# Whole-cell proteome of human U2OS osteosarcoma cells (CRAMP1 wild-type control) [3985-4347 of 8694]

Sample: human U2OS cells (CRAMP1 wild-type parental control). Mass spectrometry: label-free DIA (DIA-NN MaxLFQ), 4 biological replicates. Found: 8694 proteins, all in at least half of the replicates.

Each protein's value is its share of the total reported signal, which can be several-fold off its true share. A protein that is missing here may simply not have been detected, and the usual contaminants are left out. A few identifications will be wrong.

Rank	Gene	Abundance (ppm)	Found in
3985	CEP76	24	4/4
3986	AASS	24	4/4
3987	TMEM63A	24	4/4
3988	RAP2C	24	4/4
3989	TCEAL4	24	4/4
3990	VPS41	24	4/4
3991	CRAT	24	4/4
3992	ACAD10	24	4/4
3993	CELF2	24	4/4
3994	SH3BP1	24	4/4
3995	SIGMAR1	24	4/4
3996	ARHGAP5	24	4/4
3997	RTL8A	24	4/4
3998	C2orf68	24	4/4
3999	WDR45B	24	4/4
4000	ASCC1	24	4/4
4001	DTX3L	24	4/4
4002	EXOC5	24	4/4
4003	USP54	24	4/4
4004	CHCHD1	24	4/4
4005	RRP15	24	4/4
4006	POLR2J/POLR2J2/POLR2J3	24	4/4
4007	RIPK2	24	4/4
4008	REPIN1	24	4/4
4009	CLIP1	24	4/4
4010	ADAT3	24	4/4
4011	FNBP1L	24	4/4
4012	COG4	24	4/4
4013	AFG2B	24	4/4
4014	PHKA1	24	4/4
4015	RUNX1	24	4/4
4016	MROH1	24	4/4
4017	AKR1C3	24	4/4
4018	RRM2B	24	4/4
4019	CRCP	24	4/4
4020	XRCC4	24	4/4
4021	WASHC4	24	4/4
4022	GSPT2	24	4/4
4023	VPS37B	24	4/4
4024	PCM1	24	4/4
4025	INPP4A	24	4/4
4026	RAB4A	24	4/4
4027	SWAP70	24	4/4
4028	ITSN1	24	4/4
4029	PISD	24	4/4
4030	TBC1D4	24	4/4
4031	CCDC137	24	4/4
4032	ABCD4	24	4/4
4033	EP400	24	4/4
4034	PPWD1	24	4/4
4035	FIBP	24	4/4
4036	SELENON	24	4/4
4037	HDAC8	24	4/4
4038	WDR26	24	4/4
4039	CDC42EP2	24	4/4
4040	DPYSL5	24	4/4
4041	OSBPL2	24	4/4
4042	PSIP1	24	4/4
4043	KIF15	24	4/4
4044	SLX9	24	4/4
4045	MALT1	24	4/4
4046	RBPMS2	24	4/4
4047	FAM193A	24	4/4
4048	PIEZO1	24	4/4
4049	MRPL35	24	4/4
4050	GCFC2	24	4/4
4051	SMG5	24	4/4
4052	MICALL2	24	4/4
4053	GALNT7	24	4/4
4054	METTL16	24	4/4
4055	MTHFR	24	4/4
4056	TLE5	24	4/4
4057	DCAF16	24	4/4
4058	BORCS7	24	4/4
4059	NCOA5	24	4/4
4060	DNAJC1	24	4/4
4061	DSCC1	24	4/4
4062	KSR1	24	4/4
4063	PTPN14	24	4/4
4064	BCL2L1	24	4/4
4065	SDK2	24	4/4
4066	NOP53	24	4/4
4067	CCDC91	24	4/4
4068	RPL7L1	24	4/4
4069	ARHGEF18	24	4/4
4070	FBXL6	24	4/4
4071	GSK3B	24	4/4
4072	SCARF2	24	4/4
4073	SKA3	24	4/4
4074	TIMP1	24	4/4
4075	GPT2	24	4/4
4076	TUT7	24	4/4
4077	CEP78	24	4/4
4078	TTK	24	4/4
4079	LRRC15	24	4/4
4080	VPS37C	24	4/4
4081	PTBP2	24	4/4
4082	SLBP	24	4/4
4083	ACOT8	23	4/4
4084	KMT2C	23	4/4
4085	C17orf75	23	4/4
4086	CHMP6	23	4/4
4087	RBM34	23	4/4
4088	NFIA	23	4/4
4089	TMEM167B	23	4/4
4090	PUS3	23	4/4
4091	PPFIA1	23	4/4
4092	AAR2	23	4/4
4093	SSU72	23	4/4
4094	MPP7	23	4/4
4095	BCL10	23	4/4
4096	NEURL1B	23	4/4
4097	SLC25A19	23	4/4
4098	TGFB2	23	4/4
4099	PEDS1	23	4/4
4100	CRELD2	23	4/4
4101	TAF5L	23	4/4
4102	FUCA2	23	4/4
4103	NT5C3B	23	4/4
4104	TRIM21	23	4/4
4105	CKAP2	23	4/4
4106	COX20	23	4/4
4107	ARF1	23	4/4
4108	AP2A2	23	4/4
4109	YY1	23	4/4
4110	COMMD4	23	4/4
4111	CCM2	23	4/4
4112	ALG2	23	4/4
4113	TMEM68	23	4/4
4114	RMND1	23	4/4
4115	EPB41L5	23	4/4
4116	MNAT1	23	4/4
4117	ATRN	23	4/4
4118	MT-ND4	23	4/4
4119	BCL9L	23	4/4
4120	DYNLL1	23	4/4
4121	KHDC4	23	4/4
4122	FADS1	23	4/4
4123	MAP2K7	23	4/4
4124	TAP1	23	4/4
4125	CDK16	23	4/4
4126	DYNC1I2	23	4/4
4127	STRN4	23	4/4
4128	EEFSEC	23	4/4
4129	PIGO	23	4/4
4130	URGCP	23	4/4
4131	ARMCX2	23	4/4
4132	DNA2	23	4/4
4133	PLCB2	23	4/4
4134	PNPLA2	23	4/4
4135	NCEH1	23	4/4
4136	SMAP	23	4/4
4137	SNX18	23	4/4
4138	SRFBP1	23	4/4
4139	YTHDC1	23	4/4
4140	TEAD1	23	4/4
4141	FAM117B	23	4/4
4142	PALD1	23	4/4
4143	POLR3F	23	4/4
4144	MED6	23	4/4
4145	SPART	23	4/4
4146	TGS1	23	4/4
4147	USP22	23	4/4
4148	COL12A1	23	4/4
4149	ITPK1	23	4/4
4150	LPCAT4	23	4/4
4151	PARL	23	4/4
4152	RNF10	23	4/4
4153	UQCC2	23	4/4
4154	LRRC14	23	4/4
4155	TAF5	23	4/4
4156	THEM6	23	4/4
4157	MERTK	23	4/4
4158	PMM1	23	4/4
4159	RAF1	23	4/4
4160	GORAB	23	4/4
4161	PHLDB2	23	4/4
4162	CETN2	23	4/4
4163	NDUFAF1	23	4/4
4164	PRKD1	23	4/4
4165	HEATR5B	23	4/4
4166	STARD7	23	4/4
4167	WASF1	23	4/4
4168	SKA1	23	4/4
4169	XPO6	23	4/4
4170	YIPF6	23	4/4
4171	CCDC102A	23	4/4
4172	VEZF1	23	4/4
4173	CLPP	23	4/4
4174	RANBP10	23	4/4
4175	EEF2KMT	23	4/4
4176	MRPS14	23	4/4
4177	DNAJC11	23	4/4
4178	GNAI1	23	4/4
4179	SHPK	23	4/4
4180	TRIM32	23	4/4
4181	GHDC	23	4/4
4182	ABCB10	23	4/4
4183	UBP1	23	4/4
4184	CCDC50	23	4/4
4185	MASTL	23	4/4
4186	FARS2	23	4/4
4187	CNOT10	22	4/4
4188	CCT6B	22	3/4
4189	RABGAP1	22	4/4
4190	SQSTM1	22	4/4
4191	TACC1	22	4/4
4192	PDRG1	22	4/4
4193	RBM38	22	4/4
4194	SORBS1	22	4/4
4195	ITGA7	22	4/4
4196	UXT	22	4/4
4197	HK2	22	4/4
4198	TAF9B	22	4/4
4199	RASA1	22	4/4
4200	CCDC25	22	4/4
4201	MIA3	22	4/4
4202	URB2	22	4/4
4203	DYNLT1	22	4/4
4204	LRRC45	22	4/4
4205	PFKFB3	22	4/4
4206	SNX29	22	4/4
4207	EPS8	22	4/4
4208	MTMR2	22	4/4
4209	STAG1	22	4/4
4210	COX16	22	4/4
4211	STRN3	22	4/4
4212	HEXIM1	22	4/4
4213	ATP9A	22	4/4
4214	MYL9	22	4/4
4215	ITGB4	22	4/4
4216	PLCD3	22	4/4
4217	SOWAHC	22	4/4
4218	DMXL1	22	4/4
4219	PHC2	22	4/4
4220	FBXL8	22	4/4
4221	AURKA	22	4/4
4222	KIF13B	22	4/4
4223	POLR1A	22	4/4
4224	ATP6V0A1	22	4/4
4225	PRR12	22	4/4
4226	SVIP	22	4/4
4227	PARP10	22	4/4
4228	GCC2	22	4/4
4229	ATP1A3	22	4/4
4230	C19orf53	22	4/4
4231	PEX16	22	4/4
4232	IFT74	22	4/4
4233	CHD1	22	4/4
4234	TRA2A	22	4/4
4235	LRCH3	22	4/4
4236	LETMD1	22	4/4
4237	RPS6KA4	22	4/4
4238	DNAJB14	22	4/4
4239	WDR11	22	4/4
4240	TMEM231	22	4/4
4241	KIF7	22	4/4
4242	IQSEC1	22	4/4
4243	TRIM56	22	4/4
4244	TSC1	22	4/4
4245	MRPS17	22	4/4
4246	TCF12	22	4/4
4247	METTL3	22	4/4
4248	MYO1E	22	4/4
4249	OSBPL5	22	4/4
4250	NT5C3A	22	4/4
4251	BBS2	22	4/4
4252	PCYOX1L	22	4/4
4253	DOCK6	22	4/4
4254	TRIP11	22	4/4
4255	BLTP2	22	4/4
4256	SDC1	22	4/4
4257	DDX31	22	4/4
4258	DNAJB6	22	4/4
4259	OTUD4	22	4/4
4260	JMJD1C	22	4/4
4261	TMEM245	22	4/4
4262	CNPY3	22	4/4
4263	CYP4F11	22	4/4
4264	ELP5	22	4/4
4265	DTL	22	4/4
4266	MAGED4	22	4/4
4267	CC2D1A	22	4/4
4268	AGPAT2	22	4/4
4269	CHMP2A	22	4/4
4270	RBM5	22	4/4
4271	ADGB	22	4/4
4272	STK38	22	4/4
4273	TXNRD2	22	4/4
4274	NUDT8	22	4/4
4275	PEX5	22	4/4
4276	INTS2	22	4/4
4277	INTS5	22	4/4
4278	PPHLN1	22	4/4
4279	WDR3	22	4/4
4280	SEMA4B	22	4/4
4281	MACROD1	22	4/4
4282	APEX2	22	4/4
4283	UBE3C	22	4/4
4284	SSC4D	22	4/4
4285	ATP2B1	22	4/4
4286	NEGR1	22	4/4
4287	HAUS4	22	4/4
4288	SH3BP4	22	4/4
4289	RCL1	22	4/4
4290	RAB22A	22	4/4
4291	CEP97	21	4/4
4292	DESI1	21	4/4
4293	PTCD1	21	4/4
4294	MMACHC	21	4/4
4295	TSR3	21	4/4
4296	PARN	21	4/4
4297	WRAP53	21	4/4
4298	KLF16	21	4/4
4299	NKIRAS2	21	4/4
4300	TIMM21	21	4/4
4301	RAB43	21	4/4
4302	ELF2	21	4/4
4303	STAG2	21	4/4
4304	ARB2A	21	4/4
4305	TUFT1	21	4/4
4306	BUD13	21	4/4
4307	ZCCHC4	21	4/4
4308	DERPC	21	4/4
4309	TGIF2	21	4/4
4310	ERMP1	21	4/4
4311	CCNY	21	4/4
4312	RRP1	21	4/4
4313	FOXRED1	21	4/4
4314	MLST8	21	4/4
4315	MTX2	21	4/4
4316	STX7	21	4/4
4317	FNBP1	21	4/4
4318	TMT1B	21	4/4
4319	NR2C2	21	4/4
4320	ATR	21	4/4
4321	SYNE2	21	4/4
4322	ERLEC1	21	4/4
4323	NSL1	21	4/4
4324	MBNL2	21	4/4
4325	RRP9	21	4/4
4326	POP5	21	4/4
4327	PHC1	21	4/4
4328	ARHGAP35	21	4/4
4329	FKBP14	21	4/4
4330	TSPYL1	21	4/4
4331	PDPK1	21	4/4
4332	CDH13	21	4/4
4333	CCNC	21	4/4
4334	RASAL2	21	4/4
4335	CERS5	21	4/4
4336	NSUN4	21	4/4
4337	ABCC5	21	4/4
4338	MELK	21	4/4
4339	TAF3	21	4/4
4340	MLLT1	21	4/4
4341	NDE1	21	4/4
4342	RNF214	21	4/4
4343	DOCK5	21	4/4
4344	CADM3	21	4/4
4345	TEDC1	21	4/4
4346	SAMD4B	21	4/4
4347	TRIM5	21	4/4